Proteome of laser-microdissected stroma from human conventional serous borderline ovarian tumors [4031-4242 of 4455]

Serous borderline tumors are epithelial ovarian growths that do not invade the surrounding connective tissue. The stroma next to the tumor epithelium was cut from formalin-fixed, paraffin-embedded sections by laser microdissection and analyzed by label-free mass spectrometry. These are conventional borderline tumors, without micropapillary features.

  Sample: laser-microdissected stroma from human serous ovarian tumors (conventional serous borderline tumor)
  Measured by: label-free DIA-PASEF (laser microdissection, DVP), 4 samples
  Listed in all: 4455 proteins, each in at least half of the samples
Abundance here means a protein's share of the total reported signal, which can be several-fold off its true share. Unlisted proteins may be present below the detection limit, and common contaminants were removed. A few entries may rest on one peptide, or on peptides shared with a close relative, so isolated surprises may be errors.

Rank	Gene name	Protein name	Amount (ppm)
4031	SLAIN2	SLAIN motif-containing protein 2	8.1
4032	POLDIP2	Polymerase delta-interacting protein 2	8.1
4033	DARS2	Aspartate--tRNA ligase, mitochondrial	8.1
4034	PIK3C3	Phosphatidylinositol 3-kinase catalytic subunit type 3	8.1
4035	PTRH2	Peptidyl-tRNA hydrolase 2, mitochondrial	8.1
4036	MFSD1	Lysosomal dipeptide transporter MFSD1	8
4037	CRTC3	CREB-regulated transcription coactivator 3	8
4038	CD109	CD109 antigen	8
4039	RNPS1	RNA-binding protein with serine-rich domain 1	8
4040	CTR9	RNA polymerase-associated protein CTR9 homolog	8
4041	STXBP2	Syntaxin-binding protein 2	8
4042	IFI35	Interferon-induced 35 kDa protein	7.9
4043	MXD3	Max dimerization protein 3	7.9
4044	GSTT2/GSTT2B	Glutathione S-transferase theta-2	7.9
4045	RAP2A	Ras-related protein Rap-2a	7.9
4046	MBD1	Methyl-CpG-binding domain protein 1	7.9
4047	NT5C	5'(3')-deoxyribonucleotidase, cytosolic type	7.9
4048	FOCAD	Focadhesin	7.8
4049	HS2ST1	Heparan sulfate 2-O-sulfotransferase 1	7.8
4050	IFITM3	Interferon-induced transmembrane protein 3	7.8
4051	SSBP2/SSBP4/SSBP3	Single-stranded DNA-binding protein 2	7.8
4052	HSPA14	Heat shock 70 kDa protein 14	7.8
4053	FBXO3	F-box only protein 3	7.8
4054	FCGR1A	High affinity immunoglobulin gamma Fc receptor I	7.8
4055	B4GAT1	Beta-1,4-glucuronyltransferase 1	7.8
4056	FMO1	Flavin-containing monooxygenase 1	7.8
4057	NUFIP2	FMR1-interacting protein NUFIP2	7.8
4058	TIMM22	Mitochondrial import inner membrane translocase subunit Tim22	7.8
4059	FAS	Tumor necrosis factor receptor superfamily member 6	7.8
4060	SLC39A14	Metal cation symporter ZIP14	7.7
4061	ANO10	Anoctamin-10	7.7
4062	VPS37C	Vacuolar protein sorting-associated protein 37C	7.7
4063	VKORC1L1	Vitamin K epoxide reductase complex subunit 1-like protein 1	7.7
4064	MAGED4	Melanoma-associated antigen D4	7.7
4065	ASPSCR1	Tether containing UBX domain for GLUT4	7.7
4066	TGFBRAP1	Transforming growth factor-beta receptor-associated protein 1	7.7
4067	PTER	N-acetyltaurine hydrolase	7.7
4068	HSPA13	Heat shock 70 kDa protein 13	7.7
4069	COG1	Conserved oligomeric Golgi complex subunit 1	7.7
4070	RRAS2	Ras-related protein R-Ras2	7.7
4071	ROCK1	Rho-associated protein kinase 1	7.6
4072	SGCB	Beta-sarcoglycan	7.6
4073	ABCF2	ATP-binding cassette sub-family F member 2	7.6
4074	NUBP2	Cytosolic Fe-S cluster assembly factor NUBP2	7.6
4075	EDEM3	ER degradation-enhancing alpha-mannosidase-like protein 3	7.6
4076	GTF3C5	General transcription factor 3C polypeptide 5	7.6
4077	IGHV1-2	Immunoglobulin heavy variable 1-2	7.6
4078	KYAT3	Kynurenine--oxoglutarate transaminase 3	7.5
4079	ARR3	Arrestin-C	7.5
4080	PHKG2	Phosphorylase b kinase gamma catalytic chain, liver/testis isoform	7.5
4081	SMARCA2	SWI/SNF-related matrix-associated actin-dependent regulator of chromatin subfamily A member 2	7.5
4082	QPCTL	Glutaminyl-peptide cyclotransferase-like protein	7.4
4083	CLK2	Dual specificity protein kinase CLK2	7.4
4084	GLA	Alpha-galactosidase A	7.4
4085	ERCC2	General transcription and DNA repair factor IIH helicase subunit XPD	7.4
4086	CPT2	Carnitine O-palmitoyltransferase 2, mitochondrial	7.4
4087	CDC42BPA	Serine/threonine-protein kinase MRCK alpha	7.4
4088	CWC15	Spliceosome-associated protein CWC15 homolog	7.4
4089	C6orf47	Uncharacterized protein C6orf47	7.3
4090	BABAM2	BRISC and BRCA1-A complex member 2	7.3
4091	CDKN2A	Cyclin-dependent kinase inhibitor 2A	7.3
4092	SNCG	Gamma-synuclein	7.3
4093	CHI3L1	Chitinase-3-like protein 1	7.3
4094	ABR	Active breakpoint cluster region-related protein	7.3
4095	LTBP3	Latent-transforming growth factor beta-binding protein 3	7.3
4096	CPXM2	Inactive carboxypeptidase-like protein X2	7.3
4097	CMIP	C-Maf-inducing protein	7.3
4098	SH3KBP1	SH3 domain-containing kinase-binding protein 1	7.2
4099	BLOC1S1	Biogenesis of lysosome-related organelles complex 1 subunit 1	7.2
4100	HSDL1	Inactive hydroxysteroid dehydrogenase-like protein 1	7.2
4101	B4GALT1	Beta-1,4-galactosyltransferase 1	7.2
4102	TOMM5	Mitochondrial import receptor subunit TOM5 homolog	7.1
4103	RSF1	Remodeling and spacing factor 1	7.1
4104	RABGEF1	Rab5 GDP/GTP exchange factor	7.1
4105	GPAA1	GPI-anchor transamidase component GPAA1	7.1
4106	IGSF8	Immunoglobulin superfamily member 8	7.1
4107	TM9SF1	Transmembrane 9 superfamily member 1	7.1
4108	WDR59	GATOR2 complex protein WDR59	7.1
4109	NOS3	Nitric oxide synthase 3	7.1
4110	MBD2	Methyl-CpG-binding domain protein 2	7.1
4111	PLCXD3	PI-PLC X domain-containing protein 3	7.1
4112	PRPF38B	Pre-mRNA-splicing factor 38B	7.1
4113	CYP11A1	Cholesterol side-chain cleavage enzyme, mitochondrial	7
4114	NFYB	Nuclear transcription factor Y subunit beta	7
4115	SMARCD3	SWI/SNF-related matrix-associated actin-dependent regulator of chromatin subfamily D member 3	7
4116	BRK1	Protein BRICK1	7
4117	ZC3H11A	Zinc finger CCCH domain-containing protein 11A	7
4118	MID1	E3 ubiquitin-protein ligase Midline-1	7
4119	MED12	Mediator of RNA polymerase II transcription subunit 12	7
4120	SFN	14-3-3 protein sigma	7
4121	CDKN2AIP	CDKN2A-interacting protein	7
4122	FAM210B	Protein FAM210B, mitochondrial	7
4123	LARP4B	La-related protein 4B	7
4124	WDR36	WD repeat-containing protein 36	6.9
4125	SHMT1	Serine hydroxymethyltransferase, cytosolic	6.9
4126	CDK2AP1	Cyclin-dependent kinase 2-associated protein 1	6.9
4127	SPTB	Spectrin beta chain, erythrocytic	6.9
4128	HGFAC	Hepatocyte growth factor activator serine protease	6.9
4129	METTL13	eEF1A lysine and N-terminal methyltransferase	6.9
4130	IMPACT	Protein IMPACT	6.9
4131	IGHV1OR15-1	Immunoglobulin heavy variable 1/OR15-1 (non-functional)	6.9
4132	NRAS	GTPase NRas	6.8
4133	C19orf12	Protein C19orf12	6.8
4134	NUP58	Nucleoporin p58/p45	6.8
4135	SHTN1	Shootin-1	6.8
4136	MRPL49	Large ribosomal subunit protein mL49	6.8
4137	ZFYVE16	Zinc finger FYVE domain-containing protein 16	6.8
4138	CKMT2	Creatine kinase S-type, mitochondrial	6.7
4139	MCM2	DNA replication licensing factor MCM2	6.7
4140	GOLGA7	Golgin subfamily A member 7	6.7
4141	DDX39A	ATP-dependent RNA helicase DDX39A	6.7
4142	TMEM65	Transmembrane protein 65	6.7
4143	ATP6V1F	V-type proton ATPase subunit F	6.7
4144	IGLV4-60	Immunoglobulin lambda variable 4-60	6.7
4145	DEPTOR	DEP domain-containing mTOR-interacting protein	6.7
4146	NPC1L1	NPC1-like intracellular cholesterol transporter 1	6.6
4147	GOLGA5	Golgin subfamily A member 5	6.6
4148	SIGLEC1	Sialoadhesin	6.6
4149	MTHFR	Methylenetetrahydrofolate reductase (NADPH)	6.6
4150	ADPGK	ADP-dependent glucokinase	6.6
4151	SULT1A3/SULT1A4	Sulfotransferase 1A3	6.6
4152	SMAD1/SMAD5	Mothers against decapentaplegic homolog 1	6.6
4153	UBE3A	Ubiquitin-protein ligase E3A	6.6
4154	CDH13	Cadherin-13	6.5
4155	MT-CO3	Cytochrome c oxidase subunit 3	6.5
4156	OGFOD3	2-oxoglutarate and iron-dependent oxygenase domain-containing protein 3	6.5
4157	ARMC8	Armadillo repeat-containing protein 8	6.5
4158	PRUNE1	Exopolyphosphatase PRUNE1	6.5
4159	SLC12A2	Solute carrier family 12 member 2	6.4
4160	IGHV1-46	Immunoglobulin heavy variable 1-46	6.4
4161	DOCK6	Dedicator of cytokinesis protein 6	6.4
4162	TRIM38	E3 ubiquitin-protein ligase TRIM38	6.4
4163	TUBGCP4	Gamma-tubulin complex component 4	6.4
4164	IFIT3	Interferon-induced protein with tetratricopeptide repeats 3	6.4
4165	MEN1	Menin	6.3
4166	GZMA	Granzyme A	6.3
4167	PPP1R10	Serine/threonine-protein phosphatase 1 regulatory subunit 10	6.3
4168	GRAMD1A	Protein Aster-A	6.3
4169	RASA1	Ras GTPase-activating protein 1	6.3
4170	TERF2	Telomeric repeat-binding factor 2	6.3
4171	CHIT1	Chitotriosidase-1	6.3
4172	TESC	Calcineurin B homologous protein 3	6.3
4173	RFC2	Replication factor C subunit 2	6.3
4174	MCEE	Methylmalonyl-CoA epimerase, mitochondrial	6.2
4175	OTUD6B	Deubiquitinase OTUD6B	6.2
4176	SLC44A1	Choline transporter-like protein 1	6.2
4177	ADISSP	Adipose-secreted signaling protein	6.2
4178	SHOC2	Leucine-rich repeat protein SHOC-2	6.1
4179	GRIPAP1	GRIP1-associated protein 1	6.1
4180	DIMT1	Dimethyladenosine transferase	6.1
4181	SGTA	Small glutamine-rich tetratricopeptide repeat-containing protein alpha	6.1
4182	DIPK2A	Divergent protein kinase domain 2A	6.1
4183	ALG11	GDP-Man:Man(3)GlcNAc(2)-PP-Dol alpha-1,2-mannosyltransferase	6.1
4184	NUDT18	8-oxo-dGDP phosphatase NUDT18	6.1
4185	OSBPL10	Oxysterol-binding protein-related protein 10	6.1
4186	ZCCHC3	Zinc finger CCHC domain-containing protein 3	6
4187	CAMK2G	Calcium/calmodulin-dependent protein kinase type II subunit gamma	6
4188	SYNJ2	Synaptojanin-2	6
4189	SYNE3	Nesprin-3	6
4190	RIPOR2	Rho family-interacting cell polarization regulator 2	6
4191	ARMC1	Armadillo repeat-containing protein 1	6
4192	STK25	Serine/threonine-protein kinase 25	5.9
4193	RENBP	N-acylglucosamine 2-epimerase	5.9
4194	TGFB2	Transforming growth factor beta-2 proprotein	5.9
4195	MZT2B	Mitotic-spindle organizing protein 2B	5.9
4196	RAB22A	Ras-related protein Rab-22A	5.9
4197	BIRC6	Dual E2 ubiquitin-conjugating enzyme/E3 ubiquitin-protein ligase BIRC6	5.8
4198	SFRP1	Secreted frizzled-related protein 1	5.7
4199	PPP6R3	Serine/threonine-protein phosphatase 6 regulatory subunit 3	5.7
4200	IGFBP6	Insulin-like growth factor-binding protein 6	5.7
4201	PDZRN4/PDZRN3	PDZ domain-containing RING finger protein 4	5.7
4202	PXN	Paxillin	5.7
4203	SERPINA10	Protein Z-dependent protease inhibitor	5.7
4204	SLC12A9	Solute carrier family 12 member 9	5.6
4205	CTPS2	CTP synthase 2	5.6
4206	RAB12	Ras-related protein Rab-12	5.6
4207	B4GALT5	Beta-1,4-galactosyltransferase 5	5.6
4208	MTA3	Metastasis-associated protein MTA3	5.6
4209	PTPN12	Tyrosine-protein phosphatase non-receptor type 12	5.6
4210	DIAPH2	Protein diaphanous homolog 2	5.6
4211	SDC1	Syndecan-1	5.6
4212	TOR1A	Torsin-1A	5.5
4213	NFIX	Nuclear factor 1 X-type	5.5
4214	EP300/CREBBP	Histone acetyltransferase p300	5.5
4215	IMPDH1	Inosine-5'-monophosphate dehydrogenase 1	5.5
4216	USP12/USP46	Ubiquitin carboxyl-terminal hydrolase 12	5.5
4217	IFT140	Intraflagellar transport protein 140 homolog	5.5
4218	BID	BH3-interacting domain death agonist	5.5
4219	PRPS2	Ribose-phosphate pyrophosphokinase 2	5.5
4220	TMBIM6	Bax inhibitor 1	5.5
4221	TOMM40	Mitochondrial import receptor subunit TOM40 homolog	5.4
4222	AS3MT	Arsenite methyltransferase	5.4
4223	MRPL55	Large ribosomal subunit protein mL55	5.4
4224	DDA1	DET1- and DDB1-associated protein 1	5.4
4225	TIMMDC1	Complex I assembly factor TIMMDC1, mitochondrial	5.3
4226	MRPL39	Large ribosomal subunit protein mL39	5.3
4227	UBR1	E3 ubiquitin-protein ligase UBR1	5.3
4228	COG2	Conserved oligomeric Golgi complex subunit 2	5.3
4229	JAGN1	Protein jagunal homolog 1	5.3
4230	SH3PXD2A	SH3 and PX domain-containing protein 2A	5.2
4231	PIK3R4	Phosphoinositide 3-kinase regulatory subunit 4	5.2
4232	SREK1	Splicing regulatory glutamine/lysine-rich protein 1	5.2
4233	ENPP2	Autotaxin	5.2
4234	TRMT112	Multifunctional methyltransferase subunit TRM112-like protein	5.2
4235	TMEM165	Putative divalent cation/proton antiporter TMEM165	5.1
4236	IGKV2D-29	Immunoglobulin kappa variable 2D-29	5.1
4237	DNAJC1	DnaJ homolog subfamily C member 1	5.1
4238	OLFM4	Olfactomedin-4	5.1
4239	GDPD3	Lysophospholipase D GDPD3	5
4240	GXYLT2	Glucoside xylosyltransferase 2	5
4241	REPS1	RalBP1-associated Eps domain-containing protein 1	5
4242	RNF31	E3 ubiquitin-protein ligase RNF31	5